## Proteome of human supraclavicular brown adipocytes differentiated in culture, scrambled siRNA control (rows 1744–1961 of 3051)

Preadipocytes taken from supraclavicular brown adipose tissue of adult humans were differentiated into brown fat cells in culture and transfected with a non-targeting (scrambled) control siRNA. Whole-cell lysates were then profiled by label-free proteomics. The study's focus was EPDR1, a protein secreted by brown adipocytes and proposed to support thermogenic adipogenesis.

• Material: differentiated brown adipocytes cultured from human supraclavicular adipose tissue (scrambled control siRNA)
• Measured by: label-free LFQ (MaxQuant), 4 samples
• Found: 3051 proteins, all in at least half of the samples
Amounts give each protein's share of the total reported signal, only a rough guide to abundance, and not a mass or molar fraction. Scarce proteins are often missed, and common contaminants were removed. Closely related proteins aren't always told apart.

UFD1 (Ubiquitin recognition factor in ER-associated degradation protein 1) [Q92890]: 31 ppm; SRRM2 (Serine/arginine repetitive matrix protein 2) [Q9UQ35]: 31 ppm; GABARAPL2/GABARAPL1/GABARAP (Gamma-aminobutyric acid receptor-associated protein-like 2) [P60520]: 31 ppm; CARD19 (Caspase recruitment domain-containing protein 19) [Q96LW7]: 31 ppm; PFDN2 (Prefoldin subunit 2) [Q9UHV9]: 31 ppm; SCAMP2 (Secretory carrier-associated membrane protein 2) [O15127]: 31 ppm; PLPBP (Pyridoxal phosphate homeostasis protein) [O94903]: 31 ppm; DNAJC11 (DnaJ homolog subfamily C member 11) [Q9NVH1]: 31 ppm.
STBD1 (Starch-binding domain-containing protein 1) [O95210]: 31 ppm; LUC7L2/FMC1 (Putative RNA-binding protein Luc7-like 2) [Q9Y383]: 31 ppm; ATP5PF (ATP synthase peripheral stalk subunit F6, mitochondrial) [P18859]: 31 ppm; SLC25A13 (Electrogenic aspartate/glutamate antiporter SLC25A13, mitochondrial) [Q9UJS0]: 31 ppm; COASY (Bifunctional coenzyme A synthase) [Q13057]: 31 ppm; VTA1 (Vacuolar protein sorting-associated protein VTA1 homolog) [Q9NP79]: 31 ppm; ASPA (Aspartoacylase) [P45381]: 31 ppm; STUB1 (E3 ubiquitin-protein ligase CHIP) [Q9UNE7]: 31 ppm.
NFS1 (Cysteine desulfurase) [Q9Y697]: 31 ppm; GCLC (Glutamate--cysteine ligase catalytic subunit) [P48506]: 31 ppm; EXOC7 (Exocyst complex component 7) [Q9UPT5]: 31 ppm; CFD (Complement factor D) [P00746]: 31 ppm; NPEPL1 (Probable aminopeptidase NPEPL1) [Q8NDH3]: 30 ppm; NT5C2 (Cytosolic purine 5'-nucleotidase) [P49902]: 30 ppm; VPS18 (Vacuolar protein sorting-associated protein 18 homolog) [Q9P253]: 30 ppm; NCSTN (Nicastrin) [Q92542]: 30 ppm.
AP1G1 (AP-1 complex subunit gamma-1) [O43747]: 30 ppm; ISLR (Immunoglobulin superfamily containing leucine-rich repeat protein) [O14498]: 30 ppm; TBL2 (Transducin beta-like protein 2) [Q9Y4P3]: 30 ppm; UBXN4 (UBX domain-containing protein 4) [Q92575]: 30 ppm; COA3 (Cytochrome c oxidase assembly factor 3 homolog, mitochondrial) [Q9Y2R0]: 30 ppm; ATP5IF1 (ATPase inhibitor, mitochondrial) [Q9UII2]: 30 ppm, found in 2 of 4; HIGD1A (HIG1 domain family member 1A, mitochondrial) [Q9Y241]: 30 ppm; VPS26C (Vacuolar protein sorting-associated protein 26C) [O14972]: 30 ppm, found in 3 of 4.
CPSF6 (Cleavage and polyadenylation specificity factor subunit 6) [Q16630]: 30 ppm; NAPRT (Nicotinate phosphoribosyltransferase) [Q6XQN6]: 30 ppm; TMTC3 (Protein O-mannosyl-transferase TMTC3) [Q6ZXV5]: 30 ppm; DNAJC8 (DnaJ homolog subfamily C member 8) [O75937]: 30 ppm; GNPDA2 (Glucosamine-6-phosphate deaminase 2) [Q8TDQ7]: 30 ppm; NFIC (Nuclear factor 1 C-type) [P08651]: 30 ppm; RHEB (GTP-binding protein Rheb) [Q15382]: 30 ppm; LYPLA1 (Acyl-protein thioesterase 1) [O75608]: 30 ppm.
PSMD10 (26S proteasome non-ATPase regulatory subunit 10) [O75832]: 30 ppm; METAP1 (Methionine aminopeptidase 1) [P53582]: 30 ppm; ANTXR2 (Anthrax toxin receptor 2) [P58335]: 30 ppm; DNAJA3 (DnaJ homolog subfamily A member 3, mitochondrial) [Q96EY1]: 30 ppm; PPM1F (Protein phosphatase 1F) [P49593]: 30 ppm; DLG1 (Disks large homolog 1) [Q12959]: 29 ppm; MAGT1 (Dolichyl-diphosphooligosaccharide--protein glycosyltransferase subunit MAGT1) [Q9H0U3]: 29 ppm; UQCC2 (Ubiquinol-cytochrome c reductase complex assembly factor 2) [Q9BRT2]: 29 ppm.
MRPL19 (Large ribosomal subunit protein bL19m) [P49406]: 29 ppm; TCOF1 (Treacle protein) [Q13428]: 29 ppm; EPN1 (Epsin-1) [Q9Y6I3]: 29 ppm; NDUFAF4 (NADH dehydrogenase [ubiquinone] 1 alpha subcomplex assembly factor 4) [Q9P032]: 29 ppm; ENSA (Alpha-endosulfine) [O43768]: 29 ppm; QDPR (Dihydropteridine reductase) [P09417]: 29 ppm; SLC44A2 (Choline transporter-like protein 2) [Q8IWA5]: 29 ppm; KPNA3 (Importin subunit alpha-4) [O00505]: 29 ppm.
EIF2AK2 (Interferon-induced, double-stranded RNA-activated protein kinase) [P19525]: 29 ppm; HDHD5 (Haloacid dehalogenase-like hydrolase domain-containing 5) [Q9BXW7]: 29 ppm; PSIP1 (PC4 and SFRS1-interacting protein) [O75475]: 29 ppm; AGL (Glycogen debranching enzyme) [P35573]: 29 ppm; DAP3 (Small ribosomal subunit protein mS29) [P51398]: 29 ppm; MYO1E (Unconventional myosin-Ie) [Q12965]: 29 ppm; RAI14 (Ankycorbin) [Q9P0K7]: 29 ppm; COMMD2 (COMM domain-containing protein 2) [Q86X83]: 29 ppm, found in 3 of 4.
PRKCA (Protein kinase C alpha type) [P17252]: 29 ppm; MTCH1 (Mitochondrial carrier homolog 1) [Q9NZJ7]: 29 ppm; ERAP2 (Endoplasmic reticulum aminopeptidase 2) [Q6P179]: 29 ppm; TMEM165 (Putative divalent cation/proton antiporter TMEM165) [Q9HC07]: 29 ppm; SPART (Spartin) [Q8N0X7]: 29 ppm; ENOPH1 (Enolase-phosphatase E1) [Q9UHY7]: 29 ppm; PPIC (Peptidyl-prolyl cis-trans isomerase C) [P45877]: 29 ppm; APBB1IP (Amyloid beta A4 precursor protein-binding family B member 1-interacting protein) [Q7Z5R6]: 29 ppm.
SEC62 (Translocation protein SEC62) [Q99442]: 29 ppm; NDUFA11 (NADH dehydrogenase [ubiquinone] 1 alpha subcomplex subunit 11) [Q86Y39]: 29 ppm, found in 3 of 4; SCCPDH (Saccharopine dehydrogenase-like oxidoreductase) [Q8NBX0]: 29 ppm; GMPS (GMP synthase [glutamine-hydrolyzing]) [P49915]: 28 ppm; CUTC (Copper homeostasis protein cutC homolog) [Q9NTM9]: 28 ppm, found in 3 of 4; APPL2 (DCC-interacting protein 13-beta) [Q8NEU8]: 28 ppm; PFAS (Phosphoribosylformylglycinamidine synthase) [O15067]: 28 ppm; PITPNA (Phosphatidylinositol transfer protein alpha isoform) [Q00169]: 28 ppm.
CD276 (CD276 antigen) [Q5ZPR3]: 28 ppm; COMMD9 (COMM domain-containing protein 9) [Q9P000]: 28 ppm; SNRPD2 (Small nuclear ribonucleoprotein Sm D2) [P62316]: 28 ppm; MPC1 (Mitochondrial pyruvate carrier 1) [Q9Y5U8]: 28 ppm; FHL2 (Four and a half LIM domains protein 2) [Q14192]: 28 ppm; EWSR1 (RNA-binding protein EWS) [Q01844]: 28 ppm; EPS8L2 (Epidermal growth factor receptor kinase substrate 8-like protein 2) [Q9H6S3]: 28 ppm, found in 2 of 4; DHRS7B (Dehydrogenase/reductase SDR family member 7B) [Q6IAN0]: 28 ppm.
BAG6 (Large proline-rich protein BAG6) [P46379]: 28 ppm; LXN (Latexin) [Q9BS40]: 28 ppm; PSMD14 (26S proteasome non-ATPase regulatory subunit 14) [O00487]: 28 ppm; PBDC1 (Protein PBDC1) [Q9BVG4]: 28 ppm; BCKDHB (2-oxoisovalerate dehydrogenase subunit beta, mitochondrial) [P21953]: 28 ppm; EPB41L1 (Band 4.1-like protein 1) [Q9H4G0]: 28 ppm; HSD17B11 (Estradiol 17-beta-dehydrogenase 11) [Q8NBQ5]: 28 ppm; WASF2 (Actin-binding protein WASF2) [Q9Y6W5]: 28 ppm.
GBF1 (Golgi-specific brefeldin A-resistance guanine nucleotide exchange factor 1) [Q92538]: 28 ppm; ABHD11 (sn-1-specific diacylglycerol lipase ABHD11) [Q8NFV4]: 28 ppm; PNPLA6 (Patatin-like phospholipase domain-containing protein 6) [Q8IY17]: 28 ppm; ACOX2 (Peroxisomal acyl-coenzyme A oxidase 2) [Q99424]: 28 ppm; RANGAP1 (Ran GTPase-activating protein 1) [P46060]: 28 ppm; MLYCD (Malonyl-CoA decarboxylase, mitochondrial) [O95822]: 27 ppm; SORT1 (Sortilin) [Q99523]: 27 ppm, found in 3 of 4; GALK1 (Galactokinase) [P51570]: 27 ppm.
UROD (Uroporphyrinogen decarboxylase) [P06132]: 27 ppm; ABAT (4-aminobutyrate aminotransferase, mitochondrial) [P80404]: 27 ppm; ALAD (Delta-aminolevulinic acid dehydratase) [P13716]: 27 ppm; RER1 (Protein RER1) [O15258]: 27 ppm; OGA (Protein O-GlcNAcase) [O60502]: 27 ppm; GPX1 (Glutathione peroxidase 1) [P07203]: 27 ppm; MAP1LC3A (Microtubule-associated protein 1 light chain 3 alpha) [Q9H492]: 27 ppm, found in 2 of 4; EMP3 (Epithelial membrane protein 3) [P54852]: 27 ppm, found in 3 of 4.
SF1 (Splicing factor 1) [Q15637]: 27 ppm; EHD4 (EH domain-containing protein 4) [Q9H223]: 27 ppm; NDUFS6 (NADH dehydrogenase [ubiquinone] iron-sulfur protein 6, mitochondrial) [O75380]: 27 ppm; CLPTM1 (Putative lipid scramblase CLPTM1) [O96005]: 27 ppm; EHHADH (Peroxisomal bifunctional enzyme) [Q08426]: 27 ppm; FKBP11 (Peptidyl-prolyl cis-trans isomerase FKBP11) [Q9NYL4]: 27 ppm, found in 3 of 4; TMBIM1 (Protein lifeguard 3) [Q969X1]: 27 ppm; ATOX1 (Copper transport protein ATOX1) [O00244]: 27 ppm, found in 2 of 4.
EFHD2 (EF-hand domain-containing protein D2) [Q96C19]: 27 ppm; TRA2B (Transformer-2 protein homolog beta) [P62995]: 27 ppm; MVK (Mevalonate kinase) [Q03426]: 27 ppm; TMEM245 (Transmembrane protein 245) [Q9H330]: 27 ppm; ZC3HAV1 (Zinc finger CCCH-type antiviral protein 1) [Q7Z2W4]: 27 ppm; MRPL44 (Large ribosomal subunit protein mL44) [Q9H9J2]: 27 ppm; SMC3 (Structural maintenance of chromosomes protein 3) [Q9UQE7]: 27 ppm; USP7 (Ubiquitin carboxyl-terminal hydrolase 7) [Q93009]: 27 ppm.
ARL1 (ADP-ribosylation factor-like protein 1) [P40616]: 27 ppm; IPO9 (Importin-9) [Q96P70]: 27 ppm; MYG1 (MYG1 exonuclease) [Q9HB07]: 27 ppm; PRPF6 (Pre-mRNA-processing factor 6) [O94906]: 27 ppm, found in 3 of 4; TRMT10C (tRNA methyltransferase 10 homolog C) [Q7L0Y3]: 27 ppm; DGAT1 (Diacylglycerol O-acyltransferase 1) [O75907]: 27 ppm; EIF2A (Eukaryotic translation initiation factor 2A) [Q9BY44]: 27 ppm; DRG2 (Developmentally-regulated GTP-binding protein 2) [P55039]: 27 ppm.
TRIO (Triple functional domain protein) [O75962]: 26 ppm; SNX27 (Sorting nexin-27) [Q96L92]: 26 ppm; NIT1 (Deaminated glutathione amidase) [Q86X76]: 26 ppm; MRPS28 (Small ribosomal subunit protein bS1m) [Q9Y2Q9]: 26 ppm; PRRC2C (Protein PRRC2C) [Q9Y520]: 26 ppm; PLCD3 (1-phosphatidylinositol 4,5-bisphosphate phosphodiesterase delta-3) [Q8N3E9]: 26 ppm; DCPS (m7GpppX diphosphatase) [Q96C86]: 26 ppm; HOOK3 (Protein Hook homolog 3) [Q86VS8]: 26 ppm.
DCTD (Deoxycytidylate deaminase) [P32321]: 26 ppm; SRSF5 (Serine/arginine-rich splicing factor 5) [Q13243]: 26 ppm; COPS5 (COP9 signalosome complex subunit 5) [Q92905]: 26 ppm; ERC1 (ELKS/Rab6-interacting/CAST family member 1) [Q8IUD2]: 26 ppm; MRPS35 (Small ribosomal subunit protein mS35) [P82673]: 26 ppm; PFDN4 (Prefoldin subunit 4) [Q9NQP4]: 26 ppm; LPAR1 (Lysophosphatidic acid receptor 1) [Q92633]: 26 ppm, found in 3 of 4; FIP1L1 [A0A0B4J203]: 26 ppm.
ABCB6 (ATP-binding cassette sub-family B member 6) [Q9NP58]: 26 ppm, found in 3 of 4; RAB5A (Ras-related protein Rab-5A) [P20339]: 26 ppm; ATP1B1 (Sodium/potassium-transporting ATPase subunit beta-1) [P05026]: 26 ppm; H1-2 (Histone H1.2) [P16403]: 26 ppm, found in 2 of 4; PTK7 (Inactive tyrosine-protein kinase 7) [Q13308]: 26 ppm; GPX4 (Phospholipid hydroperoxide glutathione peroxidase GPX4) [P36969]: 26 ppm; COL4A1 (Collagen alpha-1(IV) chain) [P02462]: 26 ppm; GSK3B (Glycogen synthase kinase-3 beta) [P49841]: 26 ppm, found in 2 of 4.
EMC8 (ER membrane protein complex subunit 8) [O43402]: 26 ppm; ELN (Elastin) [P15502]: 26 ppm; ACAD11 (Acyl-CoA dehydrogenase family member 11) [Q709F0]: 26 ppm; CSAD (Cysteine sulfinic acid decarboxylase) [Q9Y600]: 26 ppm; NFIX (Nuclear factor 1 X-type) [Q14938]: 26 ppm; TKFC (Triokinase/FMN cyclase) [Q3LXA3]: 25 ppm; LPIN1 (Phosphatidate phosphatase LPIN1) [Q14693]: 25 ppm; DERA (Deoxyribose-phosphate aldolase) [Q9Y315]: 25 ppm.
ISOC1 (Isochorismatase domain-containing protein 1) [Q96CN7]: 25 ppm, found in 3 of 4; NUDT16 (U8 snoRNA-decapping enzyme) [Q96DE0]: 25 ppm; EIF2B3 (Translation initiation factor eIF2B subunit gamma) [Q9NR50]: 25 ppm; PUF60 (Poly(U)-binding-splicing factor PUF60) [Q9UHX1]: 25 ppm; PREB (Guanine nucleotide-exchange factor SEC12) [Q9HCU5]: 25 ppm; PDLIM4 (PDZ and LIM domain protein 4) [P50479]: 25 ppm; LAMTOR4 (Ragulator complex protein LAMTOR4) [Q0VGL1]: 25 ppm; EXOC3 (Exocyst complex component 3) [O60645]: 25 ppm.
RP2 (Protein XRP2) [O75695]: 25 ppm; GPT2 (Alanine aminotransferase 2) [Q8TD30]: 25 ppm; TMEM126A (Transmembrane protein 126A) [Q9H061]: 25 ppm; EDF1 (Endothelial differentiation-related factor 1) [O60869]: 25 ppm, found in 3 of 4; PRPSAP1 (Phosphoribosyl pyrophosphate synthase-associated protein 1) [Q14558]: 25 ppm; DIAPH2 (Protein diaphanous homolog 2) [O60879]: 25 ppm; PTPRG (Receptor-type tyrosine-protein phosphatase gamma) [P23470]: 25 ppm; LHPP (Phospholysine phosphohistidine inorganic pyrophosphate phosphatase) [Q9H008]: 25 ppm, found in 3 of 4.
TRMT112 (Multifunctional methyltransferase subunit TRM112-like protein) [Q9UI30]: 25 ppm; PYM1 (Partner of Y14 and mago) [Q9BRP8]: 25 ppm; TES (Testin) [Q9UGI8]: 25 ppm; HSPB8 (Heat shock protein beta-8) [Q9UJY1]: 25 ppm, found in 3 of 4; CUL5 (Cullin-5) [Q93034]: 25 ppm; SCO1 (Protein SCO1 homolog, mitochondrial) [O75880]: 25 ppm; ALDH16A1 (Aldehyde dehydrogenase family 16 member A1) [Q8IZ83]: 25 ppm; GRB2 (Growth factor receptor-bound protein 2) [P62993]: 25 ppm.
VPS13C (Intermembrane lipid transfer protein VPS13C) [Q709C8]: 25 ppm; ATG3 (Ubiquitin-like-conjugating enzyme ATG3) [Q9NT62]: 25 ppm; TACO1 (Translational activator of cytochrome c oxidase 1) [Q9BSH4]: 25 ppm, found in 3 of 4; VPS28 (Vacuolar protein sorting-associated protein 28 homolog) [Q9UK41]: 24 ppm, found in 3 of 4; PBXIP1 (Pre-B-cell leukemia transcription factor-interacting protein 1) [Q96AQ6]: 24 ppm; SAFB/SAFB2 (Scaffold attachment factor B1) [Q15424]: 24 ppm; ATP6V1C1 (V-type proton ATPase subunit C 1) [P21283]: 24 ppm; RUFY1 (RUN and FYVE domain-containing protein 1) [Q96T51]: 24 ppm.
WASH3P/WASH2P/WASH6P/… (Putative WAS protein family homolog 3) [C4AMC7]: 24 ppm; MRPL13 (Large ribosomal subunit protein uL13m) [Q9BYD1]: 24 ppm; ARFIP1 (Arfaptin-1) [P53367]: 24 ppm; NRP1 (Neuropilin-1) [O14786]: 24 ppm; NAPG (Gamma-soluble NSF attachment protein) [Q99747]: 24 ppm; LYPLA2 (Acyl-protein thioesterase 2) [O95372]: 24 ppm; GAR1 (H/ACA ribonucleoprotein complex subunit 1) [Q9NY12]: 24 ppm; GATD1 (Glutamine amidotransferase-like class 1 domain-containing protein 1) [Q8NB37]: 24 ppm.
CTNNB1 (Catenin beta-1) [P35222]: 24 ppm; LARP1 (La-related protein 1) [Q6PKG0]: 24 ppm; MMP14 (Matrix metalloproteinase-14) [P50281]: 24 ppm; PPIH (Peptidyl-prolyl cis-trans isomerase H) [O43447]: 24 ppm, found in 3 of 4; AP3S1 (AP-3 complex subunit sigma-1) [Q92572]: 24 ppm; SSRP1 (FACT complex subunit SSRP1) [Q08945]: 24 ppm; TSG101 (Tumor susceptibility gene 101 protein) [Q99816]: 24 ppm; MRPL1 (Large ribosomal subunit protein uL1m) [Q9BYD6]: 24 ppm.
CNPY4 (Protein canopy homolog 4) [Q8N129]: 24 ppm; MRPL49 (Large ribosomal subunit protein mL49) [Q13405]: 24 ppm.